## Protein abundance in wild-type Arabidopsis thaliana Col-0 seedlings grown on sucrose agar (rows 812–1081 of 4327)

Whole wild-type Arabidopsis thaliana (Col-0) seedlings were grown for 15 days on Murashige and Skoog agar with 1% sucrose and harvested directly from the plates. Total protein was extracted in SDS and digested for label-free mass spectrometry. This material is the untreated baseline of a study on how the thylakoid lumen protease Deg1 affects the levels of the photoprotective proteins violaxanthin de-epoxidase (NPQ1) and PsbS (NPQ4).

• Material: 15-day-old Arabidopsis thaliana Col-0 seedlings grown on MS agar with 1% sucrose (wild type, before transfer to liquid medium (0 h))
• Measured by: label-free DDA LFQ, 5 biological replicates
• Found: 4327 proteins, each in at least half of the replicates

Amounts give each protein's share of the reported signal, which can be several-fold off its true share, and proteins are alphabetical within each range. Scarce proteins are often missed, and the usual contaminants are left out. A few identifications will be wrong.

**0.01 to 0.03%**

| gene | name |
| --- | --- |
| AAE15 | Long-chain-fatty-acid--[acyl-carrier-protein] ligase AEE15, chloroplastic |
| ABC1K3 | Protein ACTIVITY OF BC1 COMPLEX KINASE 3, chloroplastic |
| ABCI6 | ABC transporter I family member 6, chloroplastic |
| ABCI8 | Iron-sulfur cluster assembly SufBD family protein ABCI8, chloroplastic |
| ACP4 | Acyl carrier protein 4, chloroplastic |
| ACR12 | ACT domain-containing protein ACR12 |
| ACX1 | Peroxisomal acyl-coenzyme A oxidase 1 |
| AGP31 | Non-classical arabinogalactan protein 31 |
| AHASS1 | Acetolactate synthase small subunit 1, chloroplastic |
| AIM1 | Peroxisomal fatty acid beta-oxidation multifunctional protein AIM1 |
| AKHSDH1 | Bifunctional aspartokinase/homoserine dehydrogenase 1, chloroplastic |
| AKHSDH2 | Bifunctional aspartokinase/homoserine dehydrogenase 2, chloroplastic |
| ALDH10A8 | Aminoaldehyde dehydrogenase ALDH10A8, chloroplastic |
| ALDH12A1 | Delta-1-pyrroline-5-carboxylate dehydrogenase 12A1, mitochondrial |
| ALDH7B4 | Aldehyde dehydrogenase family 7 member B4 |
| APG | GDSL esterase/lipase APG |
| APS2 | ATP sulfurylase 2 |
| ASE2 | Amidophosphoribosyltransferase 2, chloroplastic |
| ASP3 | Aspartate aminotransferase 3, chloroplastic |
| At1g01080 | RNA-binding (RRM/RBD/RNP motifs) family protein |
| At1g02150 | Pentatricopeptide repeat-containing protein At1g02150 |
| At1g14345 | NAD(P)-linked oxidoreductase superfamily protein |
| At1g18070 | T10F20.8 protein |
| At1g29660 | GDSL esterase/lipase At1g29660 |
| At1g29670 | GDSL esterase/lipase At1g29670 |
| At1g33170/At4g10440 | Probable methyltransferase PMT18 |
| AT1G56050 |  |
| At1g56110 | Nucleolar protein 56 |
| AT1G74730 |  |
| At1g76010 | Uncharacterized protein At1g76010 |
| At1g76810 | Translation initiation factor IF-2 like protein |
| At1g80480 | CobW C-terminal domain-containing protein |
| At2g21385 | Uncharacterized protein |
| At2g21390 | Coatomer subunit alpha-2 |
| AT2G26740 |  |
| At2g27730 | Uncharacterized protein At2g27730, mitochondrial |
| At2g34250 | AT2G34250 protein |
| At2g35040 | MGS-like domain-containing protein |
| AT2G37970 |  |
| At2g39080 | Uncharacterized protein At2g39080 |
| At2g40290 | Eukaryotic translation initiation factor 2 subunit alpha homolog |
| At2g40660 | Nucleic acid-binding, OB-fold-like protein |
| At2g42690 | Phospholipase A1-IIdelta |
| At2g43945 | Cysteine sulfinate desulfinase/cysteine desulfurase and related enzymes |
| At2g44050 | 6,7-dimethyl-8-ribityllumazine synthase, chloroplastic |
| At2g45990 | Ribosomal RNA small subunit methyltransferase G |
| At3g02760 | Histidine--tRNA ligase, cytoplasmic |
| At3g11930 | UspA domain-containing protein |
| At3g12390 | Nascent polypeptide-associated complex subunit alpha-like protein 1 |
| At3g17020 | AT3g17020/K14A17_14 |
| AT3G23700 |  |
| At3g28270 | UPF0496 protein At3g28270 |
| AT3G47800 |  |
| At3g55410 | 2-oxoglutarate dehydrogenase, E1 subunit-like protein |
| At3g62360 | Uncharacterized protein At3g62360 |
| At4g09670 | Uncharacterized oxidoreductase At4g09670 |
| At4g13780 | Methionine--tRNA ligase, cytoplasmic |
| At4g21580 | Enoyl reductase (ER) domain-containing protein |
| At4g28440 | Uncharacterized protein At4g28440 |
| At4g31530 | NAD(P)-binding domain-containing protein |
| At5g02160 | (thale cress) hypothetical protein |
| At5g05010 | Coatomer subunit delta |
| At5g06060 | Tropinone reductase homolog At5g06060 |
| At5g08530 | NADH dehydrogenase [ubiquinone] flavoprotein 1, mitochondrial |
| AT5G08540 |  |
| At5g08650 | Translation factor GUF1 homolog, chloroplastic |
| At5g13030 | Selenoprotein O |
| At5g14590 | Isocitrate dehydrogenase [NADP], chloroplastic/mitochondrial |
| At5g26710 | Glutamate--tRNA ligase, cytoplasmic |
| At5g35170 | Adenylate kinase 5, chloroplastic |
| At5g39410 | Probable mitochondrial saccharopine dehydrogenase-like oxidoreductase At5g39410 |
| AT5G41970 |  |
| At5g45170 | Haloacid dehalogenase-like hydrolase (HAD) superfamily protein |
| At5g46580 | Pentatricopeptide repeat-containing protein At5g46580, chloroplastic |
| ATJ3 | Chaperone protein dnaJ 3 |
| atpH | ATP synthase subunit c, chloroplastic |
| ATS1 | Glycerol-3-phosphate acyltransferase, chloroplastic |
| ATX1 | Copper transport protein ATX1 |
| BASS2 | Sodium/pyruvate cotransporter BASS2, chloroplastic |
| BCAT3 | Branched-chain-amino-acid aminotransferase 3, chloroplastic |
| BRR2A | DExH-box ATP-dependent RNA helicase DExH12 |
| BTF3 | Basic transcription factor 3 |
| CAD7 | Cinnamyl alcohol dehydrogenase 7 |
| CAM6/CAM7 | Calmodulin-6 |
| CAO | Signal recognition particle 43 kDa protein, chloroplastic |
| CAP1 | Cyclase-associated protein 1 |
| CARA | Carbamoyl phosphate synthase small chain, chloroplastic |
| CBF5 | H/ACA ribonucleoprotein complex subunit 4 |
| CBR1 | NADH--cytochrome b5 reductase 1 |
| CBR2 | NADH-cytochrome b5 reductase-like protein |
| CBSX2 | CBS domain-containing protein CBSX2, chloroplastic |
| CCB1 | Protein COFACTOR ASSEMBLY OF COMPLEX C SUBUNIT B CCB1, chloroplastic |
| CCD4 | Probable carotenoid cleavage dioxygenase 4, chloroplastic |
| CEQORH | Chloroplast envelope quinone oxidoreductase homolog |
| CHC2 | Clathrin heavy chain 2 |
| CJD1 | Protein CHLOROPLAST J-LIKE DOMAIN 1, chloroplastic |
| CLB | Calcium-dependent lipid-binding protein |
| CLPC2 | Chaperone protein ClpC2, chloroplastic |
| CLPP6 | ATP-dependent Clp protease proteolytic subunit 6, chloroplastic |
| CML27 | Probable calcium-binding protein CML27 |
| COX6B-1 | Cytochrome c oxidase subunit 6b-1 |
| CPK3 | Calcium-dependent protein kinase 3 |
| CRP1 | Pentatricopeptide repeat-containing protein At5g42310, chloroplastic |
| CRT2 | Calreticulin-2 |
| CXE12 | Probable carboxylesterase 12 |
| CYN | Cyanate hydratase |
| CYP18-3 | Peptidyl-prolyl cis-trans isomerase CYP18-3 |
| CYS1 | Cysteine proteinase inhibitor 1 |
| CYT1 | Mannose-1-phosphate guanylyltransferase 1 |
| CYTB5-D | Cytochrome B5 isoform D |
| DAPF | Diaminopimelate epimerase, chloroplastic |
| DBP | Remorin |
| DEGP2 | Protease Do-like 2, chloroplastic |
| DEGP8 | Protease Do-like 8, chloroplastic |
| DHQS | 3-dehydroquinate synthase, chloroplastic |
| DSP4 | Phosphoglucan phosphatase DSP4, chloroplastic |
| DVR | Divinyl chlorophyllide a 8-vinyl-reductase, chloroplastic |
| EIF2B | Eukaryotic translation initiation factor 2 subunit beta |
| EIF4A1 | Eukaryotic initiation factor 4A-1 |
| EMB1027 | Arginine--tRNA ligase, chloroplastic/mitochondrial |
| EMB1144 | Chorismate synthase, chloroplastic |
| EMB2247 | Valine--tRNA ligase, chloroplastic/mitochondrial 2 |
| EMB2761 | Threonine--tRNA ligase, chloroplastic/mitochondrial 2 |
| EMB3004 | Bifunctional 3-dehydroquinate dehydratase/shikimate dehydrogenase, chloroplastic |
| FAP1 | Fatty-acid-binding protein 1 |
| FER3 | Ferritin-3, chloroplastic |
| FER4 | Ferritin-4, chloroplastic |
| FLA13 | Fasciclin-like arabinogalactan protein 13 |
| FMT | Clustered mitochondria protein |
| FTRA2 | Ferredoxin-thioredoxin reductase subunit A2, chloroplastic |
| FTSH8 | ATP-dependent zinc metalloprotease FTSH 8, chloroplastic |
| FTSZ1 | Cell division protein FtsZ homolog 1, chloroplastic |
| GAMMACA2 | Gamma carbonic anhydrase 2, mitochondrial |
| GAPC1 | Glyceraldehyde-3-phosphate dehydrogenase GAPC1, cytosolic |
| GATA | Glutamyl-tRNA(Gln) amidotransferase subunit A, chloroplastic/mitochondrial |
| GDI2 | Guanosine nucleotide diphosphate dissociation inhibitor 2 |
| GDPDL1 | Glycerophosphodiester phosphodiesterase GDPDL1 |
| GGP1 | Gamma-glutamyl peptidase 1 |
| GLB1 | Nitrogen regulatory protein P-II homolog |
| GPX2 | Probable glutathione peroxidase 2 |
| GRF8 | 14-3-3-like protein G-BOX factor 14 kappa |
| GRXC2 | Glutaredoxin-C2 |
| GRXS12 | Monothiol glutaredoxin-S12, chloroplastic |
| GSTL2 | Glutathione S-transferase L2, chloroplastic |
| HISN4 | Imidazole glycerol phosphate synthase hisHF, chloroplastic |
| HPR2 | Glyoxylate/hydroxypyruvate reductase A HPR2 |
| HS1 | Stress-response A/B barrel domain-containing protein HS1 |
| HSK | Homoserine kinase |
| HSP70-14 | Heat shock 70 kDa protein 14 |
| HSP90-2 | Heat shock protein 90-2 |
| ILA | Protein ILITYHIA |
| IMDH1 | 3-isopropylmalate dehydrogenase 1, chloroplastic |
| IMPA2 | Importin subunit alpha-2 |
| KEA1 | K(+) efflux antiporter 1, chloroplastic |
| LIL3.2 | Light-harvesting complex-like protein 3 isotype 2, chloroplastic |
| LPA3 | Protein LPA3 |
| LPD2 | Dihydrolipoyl dehydrogenase 2, chloroplastic |
| LTP1 | Non-specific lipid-transfer protein 1 |
| MAP1B | Methionine aminopeptidase 1B, chloroplastic |
| MES2 | Methylesterase 2 |
| ML3 | MD-2-related lipid-recognition protein 3 |
| MMT1 | Methionine S-methyltransferase |
| MORF9 | Multiple organellar RNA editing factor 9, chloroplastic |
| MPH1 | Protein MAINTENANCE OF PSII UNDER HIGH LIGHT 1 |
| NAD-ME2 | NAD-dependent malic enzyme 2, mitochondrial |
| NAGK | Acetylglutamate kinase, chloroplastic |
| NAP1;1 | Nucleosome assembly protein 1;1 |
| NCA1 | Protein NCA1 |
| ndhA | NAD(P)H-quinone oxidoreductase subunit 1, chloroplastic |
| ndhF | NAD(P)H-quinone oxidoreductase subunit 5, chloroplastic |
| NDPK3 | Nucleoside diphosphate kinase III, chloroplastic/mitochondrial |
| NMT2 | Phosphoethanolamine N-methyltransferase 2 |
| NOP5-2 | Probable nucleolar protein 5-2 |
| NRP1 | Nodulin-related protein 1 |
| NTF2B | Nuclear transport factor 2B |
| OEP163 | Outer envelope pore protein 16-3, chloroplastic/mitochondrial |
| OEP24B | Outer envelope pore protein 24B, chloroplastic |
| OOP | Organellar oligopeptidase A, chloroplastic/mitochondrial |
| OTC | Ornithine transcarbamylase, chloroplastic |
| OVA2 | Isoleucine--tRNA ligase, chloroplastic/mitochondrial |
| OVA3 | Glutamate--tRNA ligase, chloroplastic/mitochondrial |
| OXP1 | 5-oxoprolinase 1 |
| P5CSA | Delta-1-pyrroline-5-carboxylate synthase A |
| PAB4 | Polyadenylate-binding protein 4 |
| PAG1 | Proteasome subunit alpha type-3 |
| PAT1 | Anthranilate phosphoribosyltransferase, chloroplastic |
| PBG1 | Proteasome subunit beta type-4 |
| PCMP-E88 | Pentatricopeptide repeat-containing protein At3g09040, mitochondrial |
| PDF1B | Peptide deformylase 1B, chloroplastic/mitochondrial |
| PDS | 15-cis-phytoene desaturase, chloroplastic/chromoplastic |
| PETE | Plastocyanin minor isoform, chloroplastic |
| PEX11D | Peroxisomal membrane protein 11D |
| PGD3 | 6-phosphogluconate dehydrogenase, decarboxylating 3, chloroplastic |
| PGIC | Glucose-6-phosphate isomerase, cytosolic |
| PHB3 | Prohibitin-3, mitochondrial |
| PHOT2 | Phototropin-2 |
| PIN1 | Peptidyl-prolyl cis-trans isomerase Pin1 |
| PNSL3 | Photosynthetic NDH subunit of lumenal location 3, chloroplastic |
| PPC1 | Phosphoenolpyruvate carboxylase 1 |
| PPD5 | PsbP domain-containing protein 5, chloroplastic |
| PPDK | Pyruvate, phosphate dikinase 1, chloroplastic |
| PRF1 | Profilin-1 |
| PSAO | Photosystem I subunit O |
| PSAT1 | Phosphoserine aminotransferase 1, chloroplastic |
| PTAC2 | Pentatricopeptide repeat-containing protein At1g74850, chloroplastic |
| PXM16 | Insulin-degrading enzyme-like 1, peroxisomal |
| PYRB | Aspartate carbamoyltransferase, chloroplastic |
| RABC1 | Ras-related protein RABC1 |
| RABH1B/RABH1E | Ras-related protein RABH1b |
| RBG2 | Glycine-rich RNA-binding protein 2, mitochondrial |
| RICE1 | Protein RISC-INTERACTING CLEARING 3'-5' EXORIBONUCLEASE 1 |
| RNJ | Ribonuclease J |
| RPL10AA | Large ribosomal subunit protein uL1z |
| RPL13AA | Large ribosomal subunit protein uL13z |
| RPL18C | Large ribosomal subunit protein eL18x |
| rpl20 | Large ribosomal subunit protein bL20c |
| RPL22C | Large ribosomal subunit protein eL22y |
| rpl23-A | Large ribosomal subunit protein uL23cz/uL23cy |
| RPL28 | Large ribosomal subunit protein bL28c |
| rpl32 | Large ribosomal subunit protein bL32c |
| RPL38A | Large ribosomal subunit protein eL38z/eL38y |
| RPL5A | Large ribosomal subunit protein uL18z |
| RPL7AA | Large ribosomal subunit protein eL8z |
| RPL7C | Large ribosomal subunit protein uL30x |
| RPN11 | 26S proteasome non-ATPase regulatory subunit 14 homolog |
| RPN12A | 26S proteasome non-ATPase regulatory subunit 8 homolog A |
| RPN1A | 26S proteasome non-ATPase regulatory subunit 2 homolog A |
| RPN2A | 26S proteasome non-ATPase regulatory subunit 1 homolog A |
| rpoB | DNA-directed RNA polymerase subunit beta |
| RPS11C | Small ribosomal subunit protein uS17x |
| rps12-A | Small ribosomal subunit protein uS12cz/uS12cy |
| RPS12A | Small ribosomal subunit protein eS12z |
| RPS14A | Small ribosomal subunit protein uS11z |
| RPS20B | Small ribosomal subunit protein uS10y |
| RPS30A | Small ribosomal subunit protein eS30z/eS30y/eS30x |
| RPS3A | Small ribosomal subunit protein uS3z |
| RPS3B | Small ribosomal subunit protein uS3y |
| RPS4A/RPS4B | Small ribosomal subunit protein eS4z |
| RPS5B | Small ribosomal subunit protein uS7y |
| SAL1 | 3'(2'),5'-bisphosphate nucleotidase 1 |
| SBE2.2 | 1,4-alpha-glucan-branching enzyme 2-2, chloroplastic/amyloplastic |
| SBP1 | Selenium-binding protein 1 |
| SBT1.4 | Subtilisin-like protease SBT1.4 |
| SBT1.7 | Subtilisin-like protease SBT1.7 |
| SCY1 | Preprotein translocase subunit SCY1, chloroplastic |
| SDR1 | (+)-neomenthol dehydrogenase |
| SFR2 | Galactolipid galactosyltransferase SFR2, chloroplastic |
| SHM3 | Serine hydroxymethyltransferase 3, chloroplastic |
| SKU5 | Monocopper oxidase-like protein SKU5 |
| SMT2 | 24-methylenesterol C-methyltransferase 2 |
| SOX | Sulfite oxidase |
| SPDSYN1 | Spermidine synthase 1 |
| SPDSYN2 | Spermidine synthase 2 |
| SPP2 | Probable sucrose-phosphatase 2 |
| STN7 | Serine/threonine-protein kinase STN7, chloroplastic |
| STR1 | Thiosulfate/3-mercaptopyruvate sulfurtransferase 1, mitochondrial |
| STR11 | Rhodanese-like domain-containing protein 11, chloroplastic |
| SUFE1 | SufE-like protein 1, chloroplastic/mitochondrial |
| SYNO | Asparagine--tRNA ligase, chloroplastic/mitochondrial |
| TIF3H1 | Eukaryotic translation initiation factor 3 subunit H |
| TIF4A-2 | Eukaryotic initiation factor 4A-2 |
| TIL | Temperature-induced lipocalin-1 |
| TUBB5 | Tubulin beta-5 chain |
| UCR1-1/UCR1-2 | Cytochrome b-c1 complex subunit Rieske-1, mitochondrial |
| UGT75B1 | UDP-glycosyltransferase 75B1 |
| UP3 | Stress-response A/B barrel domain-containing protein UP3 |
| VLN2 | Villin-2 |
| VLN3 | Villin-3 |
| XTH7 | Probable xyloglucan endotransglucosylase/hydrolase protein 7 |
| Y3IP1 | Ycf3-interacting protein 1, chloroplastic |